Puromycin-sensitive aminopeptidase (MPA1), Arabidopsis thaliana

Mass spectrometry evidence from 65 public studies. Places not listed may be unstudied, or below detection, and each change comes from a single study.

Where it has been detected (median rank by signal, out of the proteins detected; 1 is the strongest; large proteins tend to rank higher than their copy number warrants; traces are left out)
leaf epidermis (Arabidopsis thaliana with Fusarium graminearum)	#34 of 3600 (1 study)
leaf epidermis	#42 of 3700 (1 study)
cell suspension culture	#110 of 4800 (1 study)
whole plant	#240 of 4500 (4 studies, 200 to 580)
shoot	#330 of 4400 (5 studies, 140 to 760)
seedling	#320 of 3900 (20 studies, middle half 190 to 450)
seedling (Arabidopsis thaliana with Actinacidiphila cocklensis)	#280 of 2400 (1 study)
seedling (Arabidopsis thaliana with Actinacidiphila bryophytorum)	#300 of 2400 (1 study)
seed	#420 of 4400 (2 studies, 280 to 570)
leaf	#330 of 2500 (15 studies, middle half 260 to 660)
mature pollen	#420 of 3700 (1 study)
root	#620 of 5700 (6 studies, 420 to 1200)
rosette	#480 of 3100 (4 studies, 360 to 710)
cultured cells	#730 of 3500 (3 studies, 350 to 1400)

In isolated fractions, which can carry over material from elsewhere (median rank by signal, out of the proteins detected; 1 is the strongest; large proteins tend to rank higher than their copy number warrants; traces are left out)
hypocotyl, cytosol	#81 of 2900 (1 study)
cotyledon, soluble fraction	#66 of 1800 (1 study)
leaf apoplast, apoplastic fluid (Arabidopsis thaliana with Albugo laibachii)	#84 of 2000 (1 study)
leaf, apoplastic fluid	#77 of 1300 (1 study)
cell suspension culture, soluble fraction	#190 of 6000 (1 study)
leaf apoplast, apoplastic fluid (Arabidopsis thaliana with Albugo candida)	#130 of 2000 (1 study)
leaf apoplast, apoplastic fluid	#190 of 1400 (2 studies, 100 to 270)
leaf, chloroplasts	#200 of 1400 (1 study)
seed, monosomes	#680 of 6300 (1 study)
seed, polysomes	#790 of 5300 (1 study)

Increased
YFP-AFP2 overexpression vs Col-0 wild type, in dry seeds of Arabidopsis thaliana: 1.8-fold (n=3)
G. diazotrophicus PAL5 volatiles (21 days) vs no volatiles, in roots of Arabidopsis thaliana seedlings: 6.5-fold (n=3)
carbon starvation vs control with carbon, in atg8 nine-gene mutant, in Arabidopsis thaliana plants: 1.6-fold (n=4)